Title: Ywhab (14-3-3 protein beta/alpha), Rattus norvegicus

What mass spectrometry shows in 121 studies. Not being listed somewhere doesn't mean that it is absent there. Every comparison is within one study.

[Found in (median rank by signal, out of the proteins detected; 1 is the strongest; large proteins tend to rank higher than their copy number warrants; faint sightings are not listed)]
* cerebral cortex  #36 of 3900 (1 study)
* cultured neuronal cells  #69 of 6300 (1 study)
* cortical neurons  #94 of 3300 (2 studies, 73 to 110)
* INS-1 cells  #140 of 5000 (1 study)
* PC12 cells  #130 of 3600 (3 studies, 68 to 170)
* hippocampus  #140 of 4000 (11 studies, middle half 110 to 260)
* NR8383 cells  #180 of 6000 (1 study)
* medial prefrontal cortex  #160 of 4500 (1 study)
* thymus  #160 of 3800 (1 study)
* spinal cord  #230 of 6200 (3 studies, 180 to 430)
* neocortex  #170 of 3300 (1 study)
* spinal dorsal horn  #130 of 1700 (1 study)
* lung  #220 of 5100 (3 studies, 190 to 400)
* brain  #190 of 3200 (9 studies, middle half 72 to 210)
* retina  #76 of 520 (2 studies, 72 to 80)
* INS-1E cells  #290 of 6300 (2 studies, 220 to 370)
* cochlea  #190 of 2000 (1 study)
* cerebellum molecular layer  #310 of 5100 (1 study)
* cerebellar white matter  #310 of 4900 (1 study)
* RCS cells  #260 of 3400 (1 study)
* spleen  #240 of 2600 (1 study)
* cardiac fibroblasts  #260 of 2800 (1 study)
* nucleus accumbens  #410 of 5900 (2 studies, 47 to 770)
* testis  #290 of 3000 (4 studies, 210 to 450)
* cardiomyocytes  #330 of 3500 (4 studies, 230 to 540)
* Sertoli cells  #370 of 4400 (1 study)
* primitive heart tube  #490 of 7100 (1 study)
* heart primordium  #520 of 7200 (1 study)
* colon  #270 of 1800 (1 study)
* trigeminal ganglion  #460 of 4800 (1 study)
* visual cortex  #300 of 1900 (1 study)
* spermatocytes  #490 of 4300 (1 study)
* spermatids  #510 of 4200 (1 study)
* skeletal muscle  #410 of 2600 (2 studies, 310 to 510)
* kidney tubules  #620 of 5900 (1 study)
* glomerulus  #650 of 6200 (1 study)
* medial amygdala  #560 of 4500 (1 study)
* periodontal ligament  #210 of 600 (1 study)
* kidney  #550 of 4000 (6 studies, 440 to 1300)
* urine  #380 of 1900 (1 study)
* ovary  #430 of 2400 (1 study)
* heart ventricle  #420 of 2100 (1 study)
* bronchoalveolar lavage fluid  #300 of 1100 (1 study)
* right atrium  #720 of 5700 (1 study)
* C6 cells  #320 of 1100 (2 studies, 240 to 390)
* left atrium  #780 of 5600 (1 study)
* bone marrow mesenchymal stromal cells  #890 of 7300 (1 study)
* skin  #290 of 780 (1 study)
* lateral septum  #690 of 3800 (1 study)
* primary hepatocytes  #520 of 2200 (1 study)
* INS-1 832/13 cells  #640 of 3200 (1 study)
* left ventricle  #830 of 5400 (1 study)
* right ventricle  #670 of 3200 (2 studies, 600 to 740)
* prostate  #860 of 3900 (1 study)
* liver  #770 of 3000 (14 studies, middle half 630 to 1100)
* ependymal cells  #490 of 1100 (1 study)
* astrocytes  #700 of 2200 (2 studies, 220 to 1200)
* atrial cardiomyocytes  #1000 of 4400 (1 study)
* submandibular gland  #1100 of 4700 (1 study)
* frontal cortex  #1300 of 5800 (2 studies, 810 to 1800)
* heart left ventricle  #1000 of 3300 (4 studies, 210 to 1500)
* cardiomyocyte-neuron co-culture  #910 of 2500 (1 study)
* heart  #940 of 2100 (13 studies, middle half 550 to 1300)
* neurointermediate lobe of pituitary  #1800 of 7400 (2 studies, 1200 to 2500)
* blood  #900 of 1400 (1 study)
* muscle  #960 of 1400 (1 study)
* biotube graft  #1100 of 1600 (1 study)
* R28 cells  #1800 of 4200 (1 study)
* oligodendrocyte precursor cells  #1700 of 3400 (1 study)

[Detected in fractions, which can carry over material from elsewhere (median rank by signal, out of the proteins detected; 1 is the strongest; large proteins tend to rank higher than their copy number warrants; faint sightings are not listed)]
* INS-1E cells, cytoplasm  #140 of 6800 (1 study)
* cultured neuronal cells, culture medium  #100 of 2900 (1 study)
* prefrontal cortex, synaptosol  #62 of 850 (1 study)
* prefrontal cortex, non-synaptic mitochondria  #70 of 960 (1 study)
* PC12 cells, culture medium  #120 of 1600 (2 studies, 110 to 120)
* prefrontal cortex, cytosol  #130 of 1200 (2 studies)
* hippocampus, synaptosomes  #180 of 2100 (1 study)
* hippocampus, synaptoneurosomes  #260 of 3800 (1 study)
* cultured neurons, membranes  #200 of 2300 (1 study)
* striatum, membranes  #210 of 2400 (1 study)
* NR8383 cells, culture medium  #190 of 780 (1 study)
* outer renal cortex, depleted of abundant proteins  #320 of 1500 (1 study)
* juxtamedullary renal cortex, depleted of abundant proteins  #320 of 1500 (1 study)
* prefrontal cortex, synaptosomes  #360 of 1800 (1 study)
* right ventricle, mitochondria  #630 of 2500 (1 study)
* INS-1E cells, nucleus  #1500 of 9300 (1 study)
* INS-1E cells, membranes  #1700 of 9300 (1 study)

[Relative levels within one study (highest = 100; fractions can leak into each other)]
* brain 100, lung 30, testis 25, spleen 22, down to heart 8
* brain 100, testis 39, kidney 32, liver 19
* fractions of INS-1E cells: cytoplasm 100, whole 30, nucleus 9, membranes 5

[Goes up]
* 15 days vs day of myocardial infarction, untreated, in heart tissue of rats: 1.7x (n=3)
* 3 days of differentiation vs undifferentiated myoblasts, in membrane-enriched fraction of rat L6 myoblast cell line differentiated into myotubes: 1.5x (n=3)
* 7-day myotubes vs undifferentiated myoblasts, in membrane-enriched fraction of rat L6 myoblast cell line differentiated into myotubes: 1.6x (n=3)

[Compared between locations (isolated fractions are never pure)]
* synaptic vesicle fraction vs synaptosome fraction, in Rattus norvegicus brain: 6.1x lower (n=3)
* brain vs liver, in Rattus norvegicus: 4.7x higher (n=3)
* C6 glioma cells vs astrocytes, in Rattus norvegicus: 1.9x lower (n=11)
* defect callus with scaffold vs contralateral bone, diabetic rats, 21 days, in femoral bone tissue of rats: 1.3x lower (n=4)
* cytoplasm vs total lysate, in Rattus norvegicus INS-1E cells: 2.3x higher (n=3)
* membrane fraction vs total lysate, in Rattus norvegicus INS-1E cells: 7.3x lower (n=3)
* nucleus vs total lysate, in Rattus norvegicus INS-1E cells: 3.7x lower (n=3)
* kidney vs liver, in Rattus norvegicus: 1.5x higher (n=3)
* liver vs brain, in Rattus norvegicus: 9.5x lower (n=8, technical repeats)
* skeletal muscle vs liver, both fresh frozen, in Rattus norvegicus: 2.4x lower (n=4)
* testis vs liver, both fresh frozen, in Rattus norvegicus: 2.2x higher (n=4)
* testis vs liver, in Rattus norvegicus: 2.1x higher (n=3)